Title: Pseudomonas putida PP_3765, Transcriptional regulator MvaT, P16 subunit, putative

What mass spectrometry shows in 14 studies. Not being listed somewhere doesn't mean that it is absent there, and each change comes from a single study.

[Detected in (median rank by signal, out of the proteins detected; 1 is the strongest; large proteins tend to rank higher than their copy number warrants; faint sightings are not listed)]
  cultured cells  rank 430 of 2000 (14 studies, middle half 260 to 550)

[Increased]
  gacA deletion vs parent strain [engineered Pseudomonas putida KT2440 strain 2162 cells]: 1.6x (n=4)
  acetate vs glucose as carbon source [Pseudomonas putida KT2440 wild-type strain cultures]: 2x (n=3)
  24 h vs 8 h in deepwell plates [Pseudomonas putida KT2440 engineered strain 2595]: 2.6x (n=3)
  48 h vs 8 h in deepwell plates [Pseudomonas putida KT2440 engineered strain 2595]: 4.2x (n=3)
  24 h vs 8 h in tubes [Pseudomonas putida KT2440 engineered strain 2595]: 2x (n=3)
  48 h vs 8 h in tubes [Pseudomonas putida KT2440 engineered strain 2595]: 2.6x (n=3)
  CRISPRi PP_0751+PP_4191 vs control strain [Pseudomonas putida KT2440 CRISPRi strains engineered for isoprenol production]: 1.5x (n=3)

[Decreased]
  acetate-evolved clone vs parental strain, both grown in 100 mM acetate [genome-reduced Pseudomonas putida KT2440 SEM1.4 cells grown on acetate minimal medium]: 1.7x (n=4)